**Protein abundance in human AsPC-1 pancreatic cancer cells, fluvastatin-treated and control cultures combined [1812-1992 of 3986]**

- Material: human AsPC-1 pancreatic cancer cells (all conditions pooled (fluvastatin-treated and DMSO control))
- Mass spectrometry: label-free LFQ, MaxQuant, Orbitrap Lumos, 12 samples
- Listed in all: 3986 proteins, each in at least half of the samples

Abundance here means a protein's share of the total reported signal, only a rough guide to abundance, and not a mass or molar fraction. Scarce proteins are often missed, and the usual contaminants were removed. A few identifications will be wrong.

| rank | symbol | protein | share (ppm) | found in |
| --- | --- | --- | --- | --- |
| 1812 | VPS25 | Vacuolar protein-sorting-associated protein 25 | 40 | 12/12 |
| 1813 | CCDC47 | PAT complex subunit CCDC47 | 40 | 12/12 |
| 1814 | GLYR1 | Cytokine-like nuclear factor N-PAC | 40 | 12/12 |
| 1815 | POLR1C | DNA-directed RNA polymerases I and III subunit RPAC1 | 40 | 12/12 |
| 1816 | NAGK | N-acetyl-D-glucosamine kinase | 39 | 12/12 |
| 1817 | NHSL3 | NHS-like protein 3 | 39 | 12/12 |
| 1818 | RBM4 | RNA-binding protein 4 | 39 | 12/12 |
| 1819 | RASA1 | Ras GTPase-activating protein 1 | 39 | 12/12 |
| 1820 | FAM114A2 | Protein FAM114A2 | 39 | 12/12 |
| 1821 | ZC3H14 | Zinc finger CCCH domain-containing protein 14 | 39 | 12/12 |
| 1822 | CIT | Citron Rho-interacting kinase | 39 | 12/12 |
| 1823 | WAPL | Wings apart-like protein homolog | 39 | 12/12 |
| 1824 | MRPL41 | Large ribosomal subunit protein mL41 | 39 | 12/12 |
| 1825 | RFC4 | Replication factor C subunit 4 | 39 | 12/12 |
| 1826 | DIAPH2 | Protein diaphanous homolog 2 | 39 | 12/12 |
| 1827 | MLKL | Mixed lineage kinase domain-like protein | 39 | 12/12 |
| 1828 | IWS1 | Protein IWS1 homolog | 39 | 12/12 |
| 1829 | DCUN1D1 | DCN1-like protein 1 | 39 | 12/12 |
| 1830 | DHTKD1 | 2-oxoadipate dehydrogenase complex component E1 | 39 | 12/12 |
| 1831 | KLC4 | Kinesin light chain 4 | 39 | 12/12 |
| 1832 | EHBP1L1 | EH domain-binding protein 1-like protein 1 | 39 | 12/12 |
| 1833 | PPP1R8 | Nuclear inhibitor of protein phosphatase 1 | 39 | 12/12 |
| 1834 | SNX3 | Sorting nexin-3 | 38 | 12/12 |
| 1835 | MRPS17 | Small ribosomal subunit protein uS17m | 38 | 12/12 |
| 1836 | DPY19L1 | Protein C-mannosyl-transferase DPY19L1 | 38 | 12/12 |
| 1837 | UBA5 | Ubiquitin-like modifier-activating enzyme 5 | 38 | 12/12 |
| 1838 | CYP51A1 | Lanosterol 14-alpha demethylase | 38 | 12/12 |
| 1839 | NUP37 | Nucleoporin Nup37 | 38 | 12/12 |
| 1840 | CTR9 | RNA polymerase-associated protein CTR9 homolog | 38 | 12/12 |
| 1841 | DTD1 | D-aminoacyl-tRNA deacylase 1 | 38 | 12/12 |
| 1842 | CNBP | CCHC-type zinc finger nucleic acid binding protein | 38 | 12/12 |
| 1843 | POP1 | Ribonucleases P/MRP protein subunit POP1 | 38 | 12/12 |
| 1844 | HMGCL | Hydroxymethylglutaryl-CoA lyase, mitochondrial | 38 | 12/12 |
| 1845 | MRRF | Ribosome-recycling factor, mitochondrial | 38 | 12/12 |
| 1846 | LGMN | Legumain | 38 | 12/12 |
| 1847 | UBE2M | NEDD8-conjugating enzyme Ubc12 | 38 | 12/12 |
| 1848 | PYCR3 | Pyrroline-5-carboxylate reductase 3 | 38 | 12/12 |
| 1849 | UQCRB | Cytochrome b-c1 complex subunit 7 | 38 | 12/12 |
| 1850 | ATP6V1G1 | V-type proton ATPase subunit G 1 | 38 | 12/12 |
| 1851 | VAMP3 | Vesicle-associated membrane protein 3 | 38 | 12/12 |
| 1852 | NRDC | Nardilysin | 38 | 12/12 |
| 1853 | CHMP2B | Charged multivesicular body protein 2b | 38 | 12/12 |
| 1854 | USP4 | Ubiquitin carboxyl-terminal hydrolase 4 | 38 | 12/12 |
| 1855 | MAPKAPK3 | MAP kinase-activated protein kinase 3 | 38 | 12/12 |
| 1856 | POLDIP2 | Polymerase delta-interacting protein 2 | 38 | 12/12 |
| 1857 | NFATC2IP | NFATC2-interacting protein | 38 | 12/12 |
| 1858 | PPP6R3 | Serine/threonine-protein phosphatase 6 regulatory subunit 3 | 38 | 12/12 |
| 1859 | WASH3P/WASH2P/WASHC1/… | Putative WAS protein family homolog 3 | 38 | 12/12 |
| 1860 | CUL2 | Cullin-2 | 38 | 12/12 |
| 1861 | DDX27 | Probable ATP-dependent RNA helicase DDX27 | 38 | 12/12 |
| 1862 | CIAO1 | Probable cytosolic iron-sulfur protein assembly protein CIAO1 | 38 | 12/12 |
| 1863 | MRPL49 | Large ribosomal subunit protein mL49 | 37 | 12/12 |
| 1864 | ATG3 | Ubiquitin-like-conjugating enzyme ATG3 | 37 | 12/12 |
| 1865 | RHOG | Rho-related GTP-binding protein RhoG | 37 | 12/12 |
| 1866 | MRPS9 | Small ribosomal subunit protein uS9m | 37 | 12/12 |
| 1867 | NUP153 | Nuclear pore complex protein Nup153 | 37 | 12/12 |
| 1868 | XPO7 | Exportin-7 | 37 | 12/12 |
| 1869 | FAM234A | Protein FAM234A | 37 | 12/12 |
| 1870 | STAT3 | Signal transducer and activator of transcription 3 | 37 | 12/12 |
| 1871 | TSG101 | Tumor susceptibility gene 101 protein | 37 | 12/12 |
| 1872 | DNAJB11 | DnaJ homolog subfamily B member 11 | 37 | 12/12 |
| 1873 | SAR1B | Small COPII coat GTPase SAR1B | 37 | 12/12 |
| 1874 | SRPRB | Signal recognition particle receptor subunit beta | 37 | 12/12 |
| 1875 | PARVA | Alpha-parvin | 37 | 12/12 |
| 1876 | RPIA | Ribose-5-phosphate isomerase | 37 | 12/12 |
| 1877 | BABAM2 | BRISC and BRCA1-A complex member 2 | 37 | 12/12 |
| 1878 | PRKAG1 | 5'-AMP-activated protein kinase subunit gamma-1 | 37 | 12/12 |
| 1879 | ELP1 | Elongator complex protein 1 | 37 | 12/12 |
| 1880 | UTP14A | U3 small nucleolar RNA-associated protein 14 homolog A | 37 | 12/12 |
| 1881 | TOMM22 | Mitochondrial import receptor subunit TOM22 homolog | 37 | 12/12 |
| 1882 | INTS3 | Integrator complex subunit 3 | 37 | 12/12 |
| 1883 | SVIL | Supervillin | 37 | 12/12 |
| 1884 | GNL1 | Guanine nucleotide-binding protein-like 1 | 37 | 12/12 |
| 1885 | RTN3 | Reticulon-3 | 36 | 12/12 |
| 1886 | HEBP1 | Heme-binding protein 1 | 36 | 12/12 |
| 1887 | EPHA2 | Ephrin type-A receptor 2 | 36 | 12/12 |
| 1888 | IRS2 | Insulin receptor substrate 2 | 36 | 12/12 |
| 1889 | PPP1CC | Serine/threonine-protein phosphatase PP1-gamma catalytic subunit | 36 | 12/12 |
| 1890 | NMRAL1 | NmrA-like family domain-containing protein 1 | 36 | 12/12 |
| 1891 | SLC2A1 | Solute carrier family 2, facilitated glucose transporter member 1 | 36 | 12/12 |
| 1892 | NOP14 | Nucleolar protein 14 | 36 | 12/12 |
| 1893 | ATL2 | Atlastin-2 | 36 | 12/12 |
| 1894 | IRAK1BP1 | Interleukin-1 receptor-associated kinase 1-binding protein 1 | 36 | 10/12 |
| 1895 | FOXK1 | Forkhead box protein K1 | 36 | 12/12 |
| 1896 | UBE2H | Ubiquitin-conjugating enzyme E2 H | 36 | 12/12 |
| 1897 | MVK | Mevalonate kinase | 36 | 12/12 |
| 1898 | NUP214 | Nuclear pore complex protein Nup214 | 36 | 12/12 |
| 1899 | THYN1 | Thymocyte nuclear protein 1 | 36 | 12/12 |
| 1900 | UBXN4 | UBX domain-containing protein 4 | 36 | 12/12 |
| 1901 | IDH3G | Isocitrate dehydrogenase [NAD] subunit gamma, mitochondrial | 36 | 12/12 |
| 1902 | NADK2 | NAD kinase 2, mitochondrial | 36 | 12/12 |
| 1903 | NSUN5 | 28S rRNA (cytosine-C(5))-methyltransferase | 36 | 12/12 |
| 1904 | RIF1 | Telomere-associated protein RIF1 | 35 | 12/12 |
| 1905 | TMSB4X | Thymosin beta-4 | 35 | 12/12 |
| 1906 | YTHDF3 | YTH domain-containing family protein 3 | 35 | 12/12 |
| 1907 | ATG7 | Ubiquitin-like modifier-activating enzyme ATG7 | 35 | 12/12 |
| 1908 | LRRC40 | Leucine-rich repeat-containing protein 40 | 35 | 12/12 |
| 1909 | GNL3 | Guanine nucleotide-binding protein-like 3 | 35 | 12/12 |
| 1910 | PITPNA | Phosphatidylinositol transfer protein alpha isoform | 35 | 12/12 |
| 1911 | PSMG2 | Proteasome assembly chaperone 2 | 35 | 12/12 |
| 1912 | SDF4 | 45 kDa calcium-binding protein | 35 | 12/12 |
| 1913 | ARHGAP17 | Rho GTPase-activating protein 17 | 35 | 12/12 |
| 1914 | TFCP2 | Alpha-globin transcription factor CP2 | 35 | 12/12 |
| 1915 | HDHD2 | Haloacid dehalogenase-like hydrolase domain-containing protein 2 | 35 | 12/12 |
| 1916 | THEM6 | Protein THEM6 | 35 | 12/12 |
| 1917 | SORL1 | Sortilin-related receptor | 35 | 12/12 |
| 1918 | CDK11A/CDK11B | Cyclin-dependent kinase 11A | 35 | 12/12 |
| 1919 | PLRG1 | Pleiotropic regulator 1 | 35 | 12/12 |
| 1920 | RABGGTA | Geranylgeranyl transferase type-2 subunit alpha | 35 | 12/12 |
| 1921 | POLD2 | DNA polymerase delta subunit 2 | 35 | 12/12 |
| 1922 | PRKCA | Protein kinase C alpha type | 35 | 12/12 |
| 1923 | OCIAD1 | OCIA domain-containing protein 1 | 35 | 12/12 |
| 1924 | ATP1B1 | Sodium/potassium-transporting ATPase subunit beta-1 | 35 | 12/12 |
| 1925 | EXOSC3 | Exosome complex component RRP40 | 35 | 12/12 |
| 1926 | CD2BP2 | CD2 antigen cytoplasmic tail-binding protein 2 | 34 | 12/12 |
| 1927 | NUMB | Protein numb homolog | 34 | 12/12 |
| 1928 | NXN | Nucleoredoxin | 34 | 12/12 |
| 1929 | RDH11 | Retinol dehydrogenase 11 | 34 | 12/12 |
| 1930 | PLXNB2 | Plexin-B2 | 34 | 12/12 |
| 1931 | STK10 | Serine/threonine-protein kinase 10 | 34 | 12/12 |
| 1932 | EXOC4 | Exocyst complex component 4 | 34 | 12/12 |
| 1933 | PRPSAP1 | Phosphoribosyl pyrophosphate synthase-associated protein 1 | 34 | 12/12 |
| 1934 | SLC4A1AP | Kanadaptin | 34 | 12/12 |
| 1935 | SNX6 | Sorting nexin-6 | 34 | 12/12 |
| 1936 | TBC1D4 | TBC1 domain family member 4 | 34 | 12/12 |
| 1937 | EMC1 | ER membrane protein complex subunit 1 | 34 | 12/12 |
| 1938 | DYNLT1 | Dynein light chain Tctex-type 1 | 34 | 12/12 |
| 1939 | CERT1 | Ceramide transfer protein | 34 | 12/12 |
| 1940 | PSMD10 | 26S proteasome non-ATPase regulatory subunit 10 | 34 | 12/12 |
| 1941 | HTATIP2 | Protein HTATIP2 | 34 | 12/12 |
| 1942 | IFT25 | Intraflagellar transport protein 25 homolog | 34 | 12/12 |
| 1943 | AHCYL2 | Adenosylhomocysteinase 3 | 34 | 12/12 |
| 1944 | LIMS1 | LIM and senescent cell antigen-like-containing domain protein 1 | 34 | 12/12 |
| 1945 | CD59 | CD59 glycoprotein | 34 | 12/12 |
| 1946 | MRPS34 | Small ribosomal subunit protein mS34 | 34 | 12/12 |
| 1947 | TRMT6 | tRNA (adenine(58)-N(1))-methyltransferase non-catalytic subunit TRM6 | 34 | 12/12 |
| 1948 | ERGIC1 | Endoplasmic reticulum-Golgi intermediate compartment protein 1 | 34 | 12/12 |
| 1949 | GNAS | Guanine nucleotide-binding protein G(s) subunit alpha isoforms XLas | 34 | 12/12 |
| 1950 | CLASP1 | CLIP-associating protein 1 | 34 | 12/12 |
| 1951 | PUS1 | Pseudouridylate synthase 1 homolog | 34 | 12/12 |
| 1952 | TP53I3 | Quinone oxidoreductase PIG3 | 34 | 12/12 |
| 1953 | RBX1 | E3 ubiquitin-protein ligase RBX1 | 33 | 12/12 |
| 1954 | SKIC3 | Superkiller complex protein 3 | 33 | 12/12 |
| 1955 | ADAP1 | Arf-GAP with dual PH domain-containing protein 1 | 33 | 12/12 |
| 1956 | WDR55 | WD repeat-containing protein 55 | 33 | 12/12 |
| 1957 | ARMT1 | Damage-control phosphatase ARMT1 | 33 | 12/12 |
| 1958 | TTC1 | Tetratricopeptide repeat protein 1 | 33 | 12/12 |
| 1959 | TRMT61A | tRNA (adenine(58)-N(1))-methyltransferase catalytic subunit TRMT61A | 33 | 12/12 |
| 1960 | H1-10 | Histone H1.10 | 33 | 12/12 |
| 1961 | DIDO1 | Death-inducer obliterator 1 | 33 | 12/12 |
| 1962 | MRPL13 | Large ribosomal subunit protein uL13m | 33 | 12/12 |
| 1963 | RPRD2 | Regulation of nuclear pre-mRNA domain-containing protein 2 | 33 | 12/12 |
| 1964 | FN3KRP | Ketosamine-3-kinase | 33 | 12/12 |
| 1965 | SCAF11 | Protein SCAF11 | 33 | 12/12 |
| 1966 | PCYT2 | Ethanolamine-phosphate cytidylyltransferase | 33 | 12/12 |
| 1967 | ATP6V0D1 | V-type proton ATPase subunit d 1 | 33 | 12/12 |
| 1968 | QTRT1 | Queuine tRNA-ribosyltransferase catalytic subunit 1 | 33 | 12/12 |
| 1969 | RPS6KA3 | Ribosomal protein S6 kinase alpha-3 | 33 | 12/12 |
| 1970 | POLR1G | DNA-directed RNA polymerase I subunit RPA34 | 33 | 12/12 |
| 1971 | RHEB | GTP-binding protein Rheb | 33 | 12/12 |
| 1972 | INTS14 | Integrator complex subunit 14 | 33 | 12/12 |
| 1973 | XIAP | E3 ubiquitin-protein ligase XIAP | 33 | 12/12 |
| 1974 | MMUT | Methylmalonyl-CoA mutase, mitochondrial | 32 | 12/12 |
| 1975 | NMI | N-myc-interactor | 32 | 12/12 |
| 1976 | AATF | Protein AATF | 32 | 12/12 |
| 1977 | UBE2Z | Ubiquitin-conjugating enzyme E2 Z | 32 | 12/12 |
| 1978 | PACSIN3 | Protein kinase C and casein kinase substrate in neurons protein 3 | 32 | 12/12 |
| 1979 | HMBS | Porphobilinogen deaminase | 32 | 12/12 |
| 1980 | PURB | Transcriptional regulator protein Pur-beta | 32 | 12/12 |
| 1981 | PARD3 | Partitioning defective 3 homolog | 32 | 12/12 |
| 1982 | OVCA2 | Esterase OVCA2 | 32 | 12/12 |
| 1983 | NCSTN | Nicastrin | 32 | 12/12 |
| 1984 | COX7C | Cytochrome c oxidase subunit 7C, mitochondrial | 32 | 12/12 |
| 1985 | CUL4B | Cullin-4B | 32 | 12/12 |
| 1986 | PHF6 | PHD finger protein 6 | 32 | 12/12 |
| 1987 | QNG1 | Queuosine 5'-phosphate N-glycosylase/hydrolase | 32 | 12/12 |
| 1988 | NUDT2 | Bis(5'-nucleosyl)-tetraphosphatase [asymmetrical] | 32 | 12/12 |
| 1989 | MCMBP | Mini-chromosome maintenance complex-binding protein | 32 | 12/12 |
| 1990 | LMTK2 | Serine/threonine-protein kinase LMTK2 | 32 | 12/12 |
| 1991 | PRRC2A | Protein PRRC2A | 32 | 12/12 |
| 1992 | NUDCD3 | NudC domain-containing protein 3 | 32 | 12/12 |